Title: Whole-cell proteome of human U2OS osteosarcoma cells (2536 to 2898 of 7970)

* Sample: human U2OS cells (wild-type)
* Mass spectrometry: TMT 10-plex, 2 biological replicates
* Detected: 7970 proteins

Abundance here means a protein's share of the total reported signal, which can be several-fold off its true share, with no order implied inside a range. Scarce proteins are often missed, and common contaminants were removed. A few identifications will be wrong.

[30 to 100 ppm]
gene	name
AAMP	Angio-associated migratory cell protein
AAR2	Protein AAR2 homolog
ABCC1	Multidrug resistance-associated protein 1
ACADSB	Short/branched chain specific acyl-CoA dehydrogenase, mitochondrial
ACP1	Low molecular weight phosphotyrosine protein phosphatase
ACTR5	Actin-related protein 5
ADAM9	Disintegrin and metalloproteinase domain-containing protein 9
ADPRS	ADP-ribosylhydrolase ARH3
AFF4	AF4/FMR2 family member 4
AKAP1	A-kinase anchor protein 1, mitochondrial
AKAP8L	A-kinase anchor protein 8-like
AKT2	RAC-beta serine/threonine-protein kinase
ANKHD1	Ankyrin repeat and KH domain-containing protein 1
ANKRD28	Serine/threonine-protein phosphatase 6 regulatory ankyrin repeat subunit A
ANKS1A	Ankyrin repeat and SAM domain-containing protein 1A
ANO6	Anoctamin-6
ARFGAP2	ADP-ribosylation factor GTPase-activating protein 2
ARFIP2	Arfaptin-2
ARHGAP17	Rho GTPase-activating protein 17
ARHGAP21	Rho GTPase-activating protein 21
ARHGAP29	Rho GTPase-activating protein 29
ARHGEF17	Rho guanine nucleotide exchange factor 17
ARMT1	Damage-control phosphatase ARMT1
ASPM	Abnormal spindle-like microcephaly-associated protein
ASPSCR1	Tether containing UBX domain for GLUT4
ATG9A	Autophagy-related protein 9A
ATP2B4	Plasma membrane calcium-transporting ATPase 4
ATP2C1	Calcium-transporting ATPase type 2C member 1
ATP5F1D	ATP synthase F(1) complex subunit delta, mitochondrial
ATP5MJ	ATP synthase F(0) complex subunit j, mitochondrial
ATP6AP2	Renin receptor
ATPAF1	ATP synthase mitochondrial F1 complex assembly factor 1
BCS1L	Mitochondrial chaperone BCS1
BRD2	Bromodomain-containing protein 2
BRIP1	Fanconi anemia group J protein
BRPF3	Bromodomain and PHD finger-containing protein 3
BTF3L4	Transcription factor BTF3 homolog 4
CA2	Carbonic anhydrase 2
CAB39	Calcium-binding protein 39
CALCOCO2	Calcium-binding and coiled-coil domain-containing protein 2
CAMSAP2	Calmodulin-regulated spectrin-associated protein 2
CASK	Peripheral plasma membrane protein CASK
CCZ1/CCZ1B	Vacuolar fusion protein CCZ1 homolog
CD46	Membrane cofactor protein
CD55	Complement decay-accelerating factor
CD59	CD59 glycoprotein
CD81	CD81 antigen
CDC42EP4	Cdc42 effector protein 4
CDC45	Cell division control protein 45 homolog
CDK7	Cyclin-dependent kinase 7
CEP55	Centrosomal protein of 55 kDa
CHML	Rab proteins geranylgeranyltransferase component A 2
CKB	Creatine kinase B-type
CLCC1	Chloride channel CLIC-like protein 1
CNBP	CCHC-type zinc finger nucleic acid binding protein
COG7	Conserved oligomeric Golgi complex subunit 7
COMMD8	COMM domain-containing protein 8
COPS8	COP9 signalosome complex subunit 8
COX7A2L	Cytochrome c oxidase subunit 7A2-like, mitochondrial
CRELD2	Protein disulfide isomerase CRELD2
CRYBG3	Very large A-kinase anchor protein
CSNK1A1	Casein kinase I isoform alpha
CTBP1	C-terminal-binding protein 1
CTCF	Transcriptional repressor CTCF
CTDP1	RNA polymerase II subunit A C-terminal domain phosphatase
CTDSPL2	CTD small phosphatase-like protein 2
CTTNBP2NL	CTTNBP2 N-terminal-like protein
CXADR	Coxsackievirus and adenovirus receptor
DCP1A	mRNA-decapping enzyme 1A
DCPS	m7GpppX diphosphatase
DDB2	DNA damage-binding protein 2
DDX55	ATP-dependent RNA helicase DDX55
DENR	Density-regulated protein
DHPS	Deoxyhypusine synthase
DHRS7	Dehydrogenase/reductase SDR family member 7
DHX29	ATP-dependent RNA helicase DHX29
DHX57	Putative ATP-dependent RNA helicase DHX57
DNAJB12	DnaJ homolog subfamily B member 12
DNAJB6	DnaJ homolog subfamily B member 6
DNAJC19	Mitochondrial import inner membrane translocase subunit TIM14
DUSP11	RNA/RNP complex-1-interacting phosphatase
DYNLL2	Dynein light chain 2, cytoplasmic
EEF1E1	Eukaryotic translation elongation factor 1 epsilon-1
EFHD2	EF-hand domain-containing protein D2
EHBP1L1	EH domain-binding protein 1-like protein 1
EHMT1	Histone-lysine N-methyltransferase EHMT1
EIF4E2	Eukaryotic translation initiation factor 4E type 2
ELP3	Elongator complex protein 3
EXOC2	Exocyst complex component 2
EXOSC1	Exosome complex component CSL4
EXOSC3	Exosome complex component RRP40
FAM114A1	Protein NOXP20
FAM91A1	Protein FAM91A1
FBXO22	F-box only protein 22
FHL1	Four and a half LIM domains protein 1
FHOD1	FH1/FH2 domain-containing protein 1
FKBP14	Peptidyl-prolyl cis-trans isomerase FKBP14
FXN	Frataxin, mitochondrial
FYCO1	FYVE and coiled-coil domain-containing protein 1
GABPA	GA-binding protein alpha chain
GCDH	Glutaryl-CoA dehydrogenase, mitochondrial
GCLC	Glutamate--cysteine ligase catalytic subunit
GINS1	DNA replication complex GINS protein PSF1
GINS3	DNA replication complex GINS protein PSF3
GIPC1	PDZ domain-containing protein GIPC1
GMEB1	Glucocorticoid modulatory element-binding protein 1
GMPPA	Mannose-1-phosphate guanylyltransferase regulatory subunit alpha
GNL3L	Guanine nucleotide-binding protein-like 3-like protein
GNPDA2	Glucosamine-6-phosphate deaminase 2
GPAT3	Glycerol-3-phosphate acyltransferase 3
GRN	Progranulin
GTF2E2	Transcription initiation factor IIE subunit beta
HEATR5B	HEAT repeat-containing protein 5B
HEATR6	HEAT repeat-containing protein 6
HERC4	Probable E3 ubiquitin-protein ligase HERC4
HINT1	Adenosine 5'-monophosphoramidase HINT1
HIP1	Huntingtin-interacting protein 1
HLTF	Helicase-like transcription factor
HMGB3	High mobility group protein B3
HMGCL	Hydroxymethylglutaryl-CoA lyase, mitochondrial
HSPB8	Heat shock protein beta-8
HSPBP1	Hsp70-binding protein 1
HTRA2	Serine protease HTRA2, mitochondrial
IBA57	Iron-sulfur cluster assembly factor IBA57, mitochondrial
INTS9	Integrator complex subunit 9
IPO8	Importin-8
IRF2BP1	Interferon regulatory factor 2-binding protein 1
IRGQ	Immunity-related GTPase family Q protein
ITPRID2	Protein ITPRID2
JMJD6	Bifunctional arginine demethylase and lysyl-hydroxylase JMJD6
JUP	Junction plakoglobin
KATNAL1	Katanin p60 ATPase-containing subunit A-like 1
KCTD14	BTB/POZ domain-containing protein KCTD14
KHDRBS3	KH domain-containing, RNA-binding, signal transduction-associated protein 3
KIF2A	Kinesin-like protein KIF2A
KMT2A	Histone-lysine N-methyltransferase 2A
LAMC2	Laminin subunit gamma-2
LAMTOR1	Ragulator complex protein LAMTOR1
LAMTOR2	Ragulator complex protein LAMTOR2
LAMTOR3	Ragulator complex protein LAMTOR3
LANCL2	LanC-like protein 2
LARS2	Leucine--tRNA ligase, mitochondrial
LDLR	Low-density lipoprotein receptor
LEMD3	Inner nuclear membrane protein Man1
LPCAT1	Lysophosphatidylcholine acyltransferase 1
LRRC47	Leucine-rich repeat-containing protein 47
LRRC8A	Volume-regulated anion channel subunit LRRC8A
LRRFIP1	Leucine-rich repeat flightless-interacting protein 1
LSM14A	Protein LSM14 homolog A
LSM7	U6 snRNA-associated Sm-like protein LSm7
LYN	Tyrosine-protein kinase Lyn
LYPLA1	Acyl-protein thioesterase 1
MAIP1	m-AAA protease-interacting protein 1, mitochondrial
MAN1A1	Mannosyl-oligosaccharide 1,2-alpha-mannosidase IA
MAP2K3	Dual specificity mitogen-activated protein kinase kinase 3
MAP7D1	MAP7 domain-containing protein 1
MBD3	Methyl-CpG-binding domain protein 3
MCFD2	Multiple coagulation factor deficiency protein 2
METTL13	eEF1A lysine and N-terminal methyltransferase
MFAP1	Microfibrillar-associated protein 1
MFF	Mitochondrial fission factor
MICAL3	[F-actin]-monooxygenase MICAL3
MICU1	Calcium uptake protein 1, mitochondrial
MIOS	GATOR2 complex protein MIOS
MKLN1	Muskelin
MORF4L1	Mortality factor 4-like protein 1
MRPL16	Large ribosomal subunit protein uL16m
MRPL24	Large ribosomal subunit protein uL24m
MRPL41	Large ribosomal subunit protein mL41
MRPL43	Large ribosomal subunit protein mL43
MRPL47	Large ribosomal subunit protein uL29m
MRPL50	Large ribosomal subunit protein mL50
MRPL9	Large ribosomal subunit protein bL9m
MRPS26	Small ribosomal subunit protein mS26
MRRF	Ribosome-recycling factor, mitochondrial
MTG1	Mitochondrial ribosome-associated GTPase 1
MTIF2	Translation initiation factor IF-2, mitochondrial
MYEF2	Myelin expression factor 2
MYO9B	Unconventional myosin-IXb
NAA35	N-alpha-acetyltransferase 35, NatC auxiliary subunit
NAB2	NGFI-A-binding protein 2
NDUFA12	NADH dehydrogenase [ubiquinone] 1 alpha subcomplex subunit 12
NDUFS8	NADH dehydrogenase [ubiquinone] iron-sulfur protein 8, mitochondrial
NEK7	Serine/threonine-protein kinase Nek7
NEMF	Ribosome quality control complex subunit NEMF
NFRKB	Nuclear factor related to kappa-B-binding protein
NHP2	H/ACA ribonucleoprotein complex subunit 2
NIPSNAP3A	Protein NipSnap homolog 3A
NLE1	Notchless protein homolog 1
NME7	Nucleoside diphosphate kinase homolog 7
NPTN	Neuroplastin
NQO1	NAD(P)H dehydrogenase [quinone] 1
NUBP2	Cytosolic Fe-S cluster assembly factor NUBP2
NUMB	Protein numb homolog
NUP35	Nucleoporin NUP35
NUP43	Nucleoporin Nup43
OGA	Protein O-GlcNAcase
OXA1L	Mitochondrial inner membrane protein OXA1L
OXSM	3-oxoacyl-[acyl-carrier-protein] synthase, mitochondrial
P3H2	Prolyl 3-hydroxylase 2
P3H4	Endoplasmic reticulum protein SC65
PACSIN3	Protein kinase C and casein kinase substrate in neurons protein 3
PARP2	Poly [ADP-ribose] polymerase 2
PARP4	Protein mono-ADP-ribosyltransferase PARP4
PARVA	Alpha-parvin
PAXBP1	PAX3- and PAX7-binding protein 1
PCCA	Propionyl-CoA carboxylase alpha chain, mitochondrial
PEA15	Astrocytic phosphoprotein PEA-15
PEAK1	Inactive tyrosine-protein kinase PEAK1
PFDN6	Prefoldin subunit 6
PHLDB2	Pleckstrin homology-like domain family B member 2
PIP4K2A	Phosphatidylinositol 5-phosphate 4-kinase type-2 alpha
PIP5K1A	Phosphatidylinositol 4-phosphate 5-kinase type-1 alpha
PITPNA	Phosphatidylinositol transfer protein alpha isoform
PLBD2	Putative phospholipase B-like 2
PLCG1	1-phosphatidylinositol 4,5-bisphosphate phosphodiesterase gamma-1
PLEKHA5	Pleckstrin homology domain-containing family A member 5
PLPBP	Pyridoxal phosphate homeostasis protein
PNPLA6	Patatin-like phospholipase domain-containing protein 6
POGLUT3	Protein O-glucosyltransferase 3
POLE2	DNA polymerase epsilon subunit 2
POLG	DNA polymerase subunit gamma-1
PON2	Serum paraoxonase/arylesterase 2
PPFIA1	Liprin-alpha-1
PPIL1	Peptidyl-prolyl cis-trans isomerase-like 1
PPP1CB	Serine/threonine-protein phosphatase PP1-beta catalytic subunit
PPP1R18	Phostensin
PPP3R1	Calcineurin subunit B type 1
PPP6C	Serine/threonine-protein phosphatase 6 catalytic subunit
PRAME	Melanoma antigen preferentially expressed in tumors
PRKAB1	5'-AMP-activated protein kinase subunit beta-1
PRPSAP2	Phosphoribosyl pyrophosphate synthase-associated protein 2
PSMD10	26S proteasome non-ATPase regulatory subunit 10
PSME3IP1	PSME3-interacting protein
PSMG1	Proteasome assembly chaperone 1
PTCD1	Pentatricopeptide repeat-containing protein 1, mitochondrial
PTPA	Serine/threonine-protein phosphatase 2A activator
QNG1	Queuosine 5'-phosphate N-glycosylase/hydrolase
RAB11FIP5	Rab11 family-interacting protein 5
RAB21	Ras-related protein Rab-21
RAB31	Ras-related protein Rab-31
RAB8A	Ras-related protein Rab-8A
RAD18	E3 ubiquitin-protein ligase RAD18
RANBP9	Ran-binding protein 9
RAP1B/RAP1BL	Ras-related protein Rap-1b
RAPGEF6	Rap guanine nucleotide exchange factor 6
RASAL2	Ras GTPase-activating protein nGAP
RBM42	RNA-binding protein 42
RDH11	Retinol dehydrogenase 11
REL	Proto-oncogene c-Rel
RELA	Transcription factor p65
REPS1	RalBP1-associated Eps domain-containing protein 1
RFC1	Replication factor C subunit 1
RHEB	GTP-binding protein Rheb
RHOT2	Mitochondrial Rho GTPase 2
RING1	E3 ubiquitin-protein ligase RING1
RIOK2	Serine/threonine-protein kinase RIO2
RIPK1	Receptor-interacting serine/threonine-protein kinase 1
RLF	Zinc finger protein Rlf
RMDN3	Regulator of microtubule dynamics protein 3
RMND1	Required for meiotic nuclear division protein 1 homolog
RNF2	E3 ubiquitin-protein ligase RING2
ROCK1	Rho-associated protein kinase 1
RPRD1A	Regulation of nuclear pre-mRNA domain-containing protein 1A
RPS23	Small ribosomal subunit protein uS12
RPS26/RPS26P11	Small ribosomal subunit protein eS26
RPUSD2	Pseudouridylate synthase RPUSD2
RRAS2	Ras-related protein R-Ras2
RRP15	RRP15-like protein
RTF2	Replication termination factor 2
S100A13	Protein S100-A13
SAMD4A	Protein Smaug homolog 1
SCAF1	Splicing factor, arginine/serine-rich 19
SCAMP3	Secretory carrier-associated membrane protein 3
SCYL1	N-terminal kinase-like protein
SCYL2	SCY1-like protein 2
SDAD1	Protein SDA1 homolog
SEC61B	Protein transport protein Sec61 subunit beta
SELENOF	Selenoprotein F
SENP3	Sentrin-specific protease 3
SERPINB1	Leukocyte elastase inhibitor
SERPINB6	Serpin B6
SH3BP4	SH3 domain-binding protein 4
SIPA1L1	Signal-induced proliferation-associated 1-like protein 1
SKA3	Spindle and kinetochore-associated protein 3
SLAIN2	SLAIN motif-containing protein 2
SLC12A4	Solute carrier family 12 member 4
SLC35B2	Adenosine 3'-phospho 5'-phosphosulfate transporter 1
SLC4A7	Sodium bicarbonate cotransporter 3
SLC7A1	High affinity cationic amino acid transporter 1
SLC7A5	Large neutral amino acids transporter small subunit 1
SLMAP	Sarcolemmal membrane-associated protein
SLU7	Pre-mRNA-splicing factor SLU7
SMAD3	Mothers against decapentaplegic homolog 3
SMAP	Small acidic protein
SMARCD1	SWI/SNF-related matrix-associated actin-dependent regulator of chromatin subfamily D member 1
SMC6	Structural maintenance of chromosomes protein 6
SNRNP27	U4/U6.U5 small nuclear ribonucleoprotein 27 kDa protein
SNRPB2	U2 small nuclear ribonucleoprotein B''
SNRPG/SNRPGP15	Small nuclear ribonucleoprotein G
SNX3	Sorting nexin-3
SNX8	Sorting nexin-8
SNX9	Sorting nexin-9
SPCS3	Signal peptidase complex subunit 3
SPECC1	Cytospin-B
SPIN1	Spindlin-1
SPTLC1	Serine palmitoyltransferase 1
SRGAP2	SLIT-ROBO Rho GTPase-activating protein 2
SSU72	RNA polymerase II subunit A C-terminal domain phosphatase SSU72
STEAP3	Metalloreductase STEAP3
STK3	Serine/threonine-protein kinase 3
STRIP1	Striatin-interacting protein 1
STX5	Syntaxin-5
STX7	Syntaxin-7
STXBP3	Syntaxin-binding protein 3
SULT1A1/SULT1A2/SULT1A4/…	Sulfotransferase 1A1
SYNRG	Synergin gamma
TAB1	TGF-beta-activated kinase 1 and MAP3K7-binding protein 1
TACO1	Translational activator of cytochrome c oxidase 1
TAF4	Transcription initiation factor TFIID subunit 4
TAX1BP1	Tax1-binding protein 1
TBC1D1	TBC1 domain family member 1
TBCC	Tubulin-specific chaperone C
TBL2	Transducin beta-like protein 2
TEAD3	Transcriptional enhancer factor TEF-5
TERF2	Telomeric repeat-binding factor 2
TFB1M	Dimethyladenosine transferase 1, mitochondrial
TFCP2	Alpha-globin transcription factor CP2
THOC7	THO complex subunit 7
THUMPD3	tRNA (guanine(6)-N(2))-methyltransferase THUMP3
TIAL1	Nucleolysin TIAR
TIMM17A	Mitochondrial import inner membrane translocase subunit Tim17-A
TIMM9	Mitochondrial import inner membrane translocase subunit Tim9
TIPRL	TIP41-like protein
TMED5	Transmembrane emp24 domain-containing protein 5
TMEM165	Putative divalent cation/proton antiporter TMEM165
TMTC3	Protein O-mannosyl-transferase TMTC3
TNRC6B	Trinucleotide repeat-containing gene 6B protein
TP53I3	Quinone oxidoreductase PIG3
TRIM26	Tripartite motif-containing protein 26
TRIT1	tRNA dimethylallyltransferase
TRMT6	tRNA (adenine(58)-N(1))-methyltransferase non-catalytic subunit TRM6
TSPYL5	Testis-specific Y-encoded-like protein 5
TUBB2A	Tubulin beta-2A chain
TXNDC9	Thioredoxin domain-containing protein 9
UBE2M	NEDD8-conjugating enzyme Ubc12
UBLCP1	Ubiquitin-like domain-containing CTD phosphatase 1
UBR7	Putative E3 ubiquitin-protein ligase UBR7
UCHL5	Ubiquitin carboxyl-terminal hydrolase isozyme L5
UFM1	Ubiquitin-fold modifier 1
UFSP2	Ufm1-specific protease 2
VCPIP1	Deubiquitinating protein VCPIP1
VPS13A	Intermembrane lipid transfer protein VPS13A
VPS28	Vacuolar protein sorting-associated protein 28 homolog
VPS33B	Vacuolar protein sorting-associated protein 33B
WAC	WW domain-containing adapter protein with coiled-coil
WASHC2A	WASH complex subunit 2A
WIZ	Protein Wiz
YTHDC1	YTH domain-containing protein 1
YTHDF1	YTH domain-containing family protein 1
ZC3H7A	Zinc finger CCCH domain-containing protein 7A
ZC3HC1	Zinc finger C3HC-type protein 1
ZNRD2	Protein ZNRD2